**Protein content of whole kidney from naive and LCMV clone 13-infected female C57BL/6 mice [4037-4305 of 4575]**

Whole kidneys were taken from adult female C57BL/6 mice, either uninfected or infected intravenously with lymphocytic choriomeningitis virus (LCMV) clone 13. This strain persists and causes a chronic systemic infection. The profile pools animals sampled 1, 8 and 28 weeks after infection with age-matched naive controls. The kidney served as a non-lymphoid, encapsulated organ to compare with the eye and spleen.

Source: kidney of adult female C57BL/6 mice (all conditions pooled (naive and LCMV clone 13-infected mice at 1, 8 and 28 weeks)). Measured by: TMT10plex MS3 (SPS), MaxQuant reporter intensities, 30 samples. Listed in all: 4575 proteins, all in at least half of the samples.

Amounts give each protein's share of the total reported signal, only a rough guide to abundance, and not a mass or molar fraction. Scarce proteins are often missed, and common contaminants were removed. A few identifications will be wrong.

Nt5c3b: 3.3 ppm, found in 20 of 30; Copz2: 3.3 ppm, found in 20 of 30; Ppp1r1b: 3.3 ppm; Tbca: 3.3 ppm, found in 20 of 30; Vps39: 3.3 ppm, found in 20 of 30; Eml3: 3.3 ppm, found in 28 of 30; Lamtor5: 3.3 ppm; Rab13: 3.3 ppm, found in 20 of 30; Phykpl: 3.3 ppm; Ylpm1: 3.3 ppm; Syngr1: 3.3 ppm; Commd4: 3.3 ppm, found in 20 of 30; Mios: 3.2 ppm; Sdf2: 3.2 ppm; Ccdc50: 3.2 ppm, found in 20 of 30; Zw10: 3.2 ppm; Stx5: 3.2 ppm; Coq8b: 3.2 ppm, found in 20 of 30; Anapc1: 3.2 ppm, found in 20 of 30; Rbm15: 3.2 ppm, found in 20 of 30; Polr1c: 3.2 ppm; Ppil4: 3.2 ppm, found in 20 of 30; Rabep2: 3.2 ppm, found in 20 of 30; Mturn: 3.2 ppm, found in 20 of 30; Serinc3: 3.1 ppm, found in 20 of 30; Hdc: 3.1 ppm, found in 28 of 30; Dpp8: 3.1 ppm, found in 20 of 30; Becn1: 3.1 ppm, found in 26 of 30.
Nubp1: 3.1 ppm; Sh2d4a: 3.1 ppm; Grk2/Grk3: 3.1 ppm, found in 20 of 30; Dr1: 3.1 ppm, found in 29 of 30; Eef1akmt2: 3.1 ppm, found in 20 of 30; Exosc5: 3.1 ppm, found in 20 of 30; Man2b2: 3.1 ppm, found in 20 of 30; Pip5k1c: 3.1 ppm, found in 20 of 30; Limd1: 3.1 ppm, found in 20 of 30; Sphk2: 3.1 ppm; Arhgap26: 3.1 ppm, found in 20 of 30; Inpp5k: 3 ppm, found in 20 of 30; Pex7: 3 ppm; Trappc10: 3 ppm, found in 20 of 30; Pcnt: 3 ppm, found in 16 of 30; Rabepk: 3 ppm, found in 20 of 30; Cfp: 3 ppm, found in 20 of 30; Rbm3: 3 ppm; Lgals9: 3 ppm, found in 22 of 30; Sypl2: 3 ppm, found in 20 of 30; Ftsj3: 3 ppm; Sp1: 3 ppm, found in 20 of 30; Ndst1: 3 ppm, found in 20 of 30; Enpp6: 3 ppm, found in 20 of 30; Snrpc: 3 ppm, found in 23 of 30; Daam1: 3 ppm; Naa35: 3 ppm, found in 20 of 30; Fbxo3: 3 ppm.
Rab23: 3 ppm, found in 20 of 30; Mettl9: 3 ppm, found in 20 of 30; Frg1: 3 ppm, found in 20 of 30; Ctr9: 3 ppm, found in 20 of 30; Vcan: 3 ppm; Ctnnal1: 3 ppm, found in 20 of 30; Thoc5: 3 ppm; Slc43a1: 2.9 ppm, found in 20 of 30; Pard3: 2.9 ppm; Dapk3: 2.9 ppm, found in 20 of 30; Rap1gap2: 2.9 ppm; Igf2bp2: 2.9 ppm; Card19: 2.9 ppm, found in 25 of 30; Sf3a2: 2.9 ppm; Nectin1: 2.9 ppm; Dnajc1: 2.9 ppm, found in 20 of 30; Pcm1: 2.9 ppm, found in 20 of 30; Reep3: 2.9 ppm, found in 20 of 30; Zng1: 2.9 ppm; Psca: 2.9 ppm, found in 20 of 30; Mfap1b/Mfap1a: 2.9 ppm, found in 28 of 30; Ppp4r2: 2.9 ppm, found in 27 of 30; Nop2: 2.9 ppm; Rab3d: 2.9 ppm, found in 20 of 30; Pdcd11: 2.9 ppm, found in 20 of 30; Eif2b5: 2.9 ppm, found in 20 of 30; Ddhd2: 2.8 ppm; Atp2c1: 2.8 ppm, found in 20 of 30.
Rbbp6: 2.8 ppm, found in 20 of 30; Msh6: 2.8 ppm; Snx30: 2.8 ppm, found in 20 of 30; Gmfg: 2.8 ppm; Dab2ip: 2.8 ppm, found in 20 of 30; Nelfe: 2.8 ppm; Zfyve16: 2.8 ppm, found in 22 of 30; Ormdl2/Ormdl1: 2.8 ppm, found in 28 of 30; Tradd: 2.8 ppm; Jam3: 2.8 ppm, found in 20 of 30; Nhsl2: 2.8 ppm; Ilkap: 2.8 ppm, found in 20 of 30; Ccdc127: 2.8 ppm, found in 28 of 30; Coq10b: 2.8 ppm, found in 20 of 30; Dcaf7: 2.8 ppm, found in 22 of 30; Plcg1: 2.8 ppm, found in 26 of 30; Apcs: 2.8 ppm, found in 20 of 30; Adipor1: 2.8 ppm, found in 20 of 30; Mt1: 2.8 ppm, found in 20 of 30; Kat7/Kat8/Kat6b: 2.8 ppm; Cwc27: 2.7 ppm, found in 29 of 30; Lrrc19: 2.7 ppm; Prph: 2.7 ppm, found in 29 of 30; Ldah: 2.7 ppm, found in 20 of 30; Rbm26: 2.7 ppm, found in 20 of 30; Vdr: 2.7 ppm, found in 20 of 30; H2-L: 2.7 ppm, found in 20 of 30; Commd8: 2.7 ppm, found in 20 of 30.
Mtif3: 2.7 ppm; Cldn2: 2.7 ppm; Rbpms2: 2.7 ppm, found in 20 of 30; Igkv12-41: 2.7 ppm; Slc29a3: 2.7 ppm; Osbpl11: 2.7 ppm, found in 20 of 30; Mrc2: 2.7 ppm; Aoah: 2.7 ppm; Glipr2: 2.7 ppm, found in 22 of 30; Cd93: 2.7 ppm, found in 29 of 30; Gtf3c2: 2.7 ppm, found in 20 of 30; Bri3bp: 2.7 ppm, found in 20 of 30; Pcif1: 2.7 ppm; P01799 (Ig heavy chain V-III region ABE-47N): 2.6 ppm, found in 20 of 30; Amy1: 2.6 ppm, found in 20 of 30; Yipf4: 2.6 ppm, found in 20 of 30; Strn4: 2.6 ppm, found in 26 of 30; Evpl: 2.6 ppm; Tmem229a: 2.6 ppm; Siae: 2.6 ppm, found in 20 of 30; Tmem201: 2.6 ppm, found in 20 of 30; Rnf20: 2.6 ppm, found in 20 of 30; Magi2: 2.6 ppm, found in 20 of 30; Stx16: 2.6 ppm, found in 18 of 30; Ppwd1: 2.6 ppm, found in 27 of 30; Derl1: 2.6 ppm, found in 26 of 30; Prorp: 2.6 ppm, found in 29 of 30; Bcar1: 2.6 ppm.
Xpo4: 2.6 ppm; Zfand1: 2.6 ppm, found in 20 of 30; Nvl: 2.6 ppm; Tbc1d5: 2.6 ppm; Gnl3: 2.6 ppm, found in 29 of 30; Cd14: 2.6 ppm, found in 20 of 30; Crp: 2.6 ppm; Dync2h1: 2.5 ppm; Shank3: 2.5 ppm, found in 20 of 30; Bcas3: 2.5 ppm, found in 20 of 30; Thy1: 2.5 ppm, found in 22 of 30; Tecpr1: 2.5 ppm, found in 20 of 30; Lrch1/Lrch3: 2.5 ppm, found in 20 of 30; Steap3: 2.5 ppm, found in 20 of 30; Rit1: 2.5 ppm; Mcm6: 2.5 ppm, found in 27 of 30; Mlst8: 2.5 ppm, found in 20 of 30; Dapk1: 2.5 ppm, found in 25 of 30; Obp1a: 2.5 ppm, found in 18 of 30; Evc: 2.5 ppm, found in 20 of 30; Ube2e1/Ube2e2/Ube2e3: 2.5 ppm, found in 28 of 30; Sfrp1: 2.5 ppm, found in 20 of 30; Fnta: 2.5 ppm, found in 20 of 30; Mtmr1: 2.5 ppm; Psmd10: 2.5 ppm, found in 20 of 30; Chchd7: 2.5 ppm; Pfkfb2: 2.4 ppm, found in 20 of 30; Vps53: 2.4 ppm, found in 20 of 30.
Spint2: 2.4 ppm, found in 20 of 30; Papln: 2.4 ppm, found in 20 of 30; Stk10: 2.4 ppm, found in 20 of 30; Ncoa5: 2.4 ppm, found in 26 of 30; Tut7: 2.4 ppm, found in 28 of 30; Dennd6a: 2.4 ppm; Upk2: 2.4 ppm, found in 20 of 30; Txnl4a: 2.4 ppm, found in 20 of 30; Ift172: 2.4 ppm, found in 20 of 30; C1qc: 2.4 ppm, found in 23 of 30; Phlda2: 2.4 ppm, found in 20 of 30; Tesc: 2.3 ppm; Cmip: 2.3 ppm; Ncbp3: 2.3 ppm, found in 20 of 30; Sin3a: 2.3 ppm, found in 20 of 30; Tmem87b: 2.3 ppm, found in 20 of 30; Aifm2: 2.3 ppm, found in 20 of 30; Cd300lg: 2.3 ppm, found in 27 of 30; Use1: 2.3 ppm, found in 20 of 30; Wdr7: 2.3 ppm, found in 20 of 30; Trabd: 2.3 ppm; Entpd2: 2.3 ppm, found in 20 of 30; Rhof: 2.3 ppm, found in 20 of 30; Polb: 2.3 ppm, found in 20 of 30; Txnip: 2.3 ppm; Gulp1: 2.3 ppm, found in 20 of 30; Uevld: 2.3 ppm, found in 20 of 30; Otud6b: 2.3 ppm, found in 20 of 30.
Olfml3: 2.3 ppm, found in 29 of 30; Rassf8: 2.2 ppm, found in 20 of 30; Map1b: 2.2 ppm, found in 20 of 30; Scamp5: 2.2 ppm; Trmt112: 2.2 ppm, found in 20 of 30; Saal1: 2.2 ppm, found in 20 of 30; Mrpl32: 2.2 ppm, found in 20 of 30; Fhod1: 2.2 ppm; Slc35a1: 2.2 ppm, found in 20 of 30; Snx29: 2.2 ppm, found in 23 of 30; Uqcc2: 2.2 ppm; Trpm7: 2.2 ppm; Pltp: 2.2 ppm; Gemin5: 2.2 ppm, found in 20 of 30; Xpnpep2: 2.2 ppm, found in 20 of 30; Plscr2: 2.2 ppm, found in 20 of 30; Gsdmd: 2.2 ppm, found in 20 of 30; Sumf1: 2.2 ppm, found in 20 of 30; Gorasp1: 2.2 ppm, found in 20 of 30; Dnph1: 2.2 ppm, found in 20 of 30; Tars3: 2.2 ppm, found in 20 of 30; Cpn2: 2.2 ppm, found in 27 of 30; Clasp1: 2.2 ppm, found in 29 of 30; Tor1b: 2.2 ppm, found in 20 of 30; Hspbp1: 2.1 ppm, found in 20 of 30; Asah2: 2.1 ppm, found in 20 of 30; Ppig: 2.1 ppm, found in 20 of 30; Slco2b1: 2.1 ppm, found in 20 of 30.
Exosc3: 2.1 ppm, found in 20 of 30; Gpam: 2.1 ppm, found in 20 of 30; Rmdn2: 2.1 ppm, found in 18 of 30; Washc1: 2.1 ppm, found in 20 of 30; Nmnat1: 2.1 ppm; Nt5dc1: 2.1 ppm; Pptc7: 2.1 ppm, found in 20 of 30; Npc1: 2.1 ppm, found in 29 of 30; Flnc: 2.1 ppm, found in 20 of 30; Nos3: 2.1 ppm; Wwc2: 2.1 ppm; Gabarapl2: 2.1 ppm, found in 20 of 30; Parp12: 2.1 ppm, found in 20 of 30; Ampd2: 2.1 ppm, found in 20 of 30; Hacd2: 2 ppm, found in 20 of 30; Gpat3: 2 ppm, found in 20 of 30; Ephb4: 2 ppm; Ptprg: 2 ppm, found in 20 of 30; Casp7: 2 ppm; Mtrf1l: 2 ppm, found in 18 of 30; Afap1l2: 2 ppm; Serpina1e: 2 ppm, found in 20 of 30; Xab2: 2 ppm, found in 20 of 30; Rps6ka4: 2 ppm, found in 28 of 30; Tmem35a: 2 ppm, found in 20 of 30; Tbc1d4: 2 ppm, found in 21 of 30; Dnajc2: 2 ppm, found in 19 of 30; Sh3yl1: 2 ppm, found in 20 of 30.
Tbk1: 2 ppm, found in 20 of 30; Smarcd1: 2 ppm, found in 20 of 30; Sbno1: 2 ppm; Fam13a: 2 ppm, found in 24 of 30; Wdr72: 2 ppm; Bmp2k: 2 ppm; Itpr3: 2 ppm, found in 20 of 30; Chkb: 2 ppm, found in 29 of 30; Mre11: 1.9 ppm, found in 20 of 30; Sqle: 1.9 ppm, found in 20 of 30; Alkbh3: 1.9 ppm, found in 20 of 30; Usp12: 1.9 ppm, found in 20 of 30; Dnmt1: 1.9 ppm, found in 20 of 30; Tbcc: 1.9 ppm, found in 20 of 30; Ston1: 1.9 ppm; Slc35b2: 1.9 ppm, found in 20 of 30; Zcchc8: 1.9 ppm.